Title: sec31a – protein transport protein Sec31A isoform X5 in Xenopus tropicalis

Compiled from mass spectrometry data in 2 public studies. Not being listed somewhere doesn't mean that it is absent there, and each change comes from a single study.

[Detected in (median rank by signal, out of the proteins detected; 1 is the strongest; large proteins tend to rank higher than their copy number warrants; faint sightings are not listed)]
- toe tip [#1100 of 2300 (1 study)]
- back skin [#1300 of 2100 (1 study)]
- embryo [#1300 of 1900 (1 study)]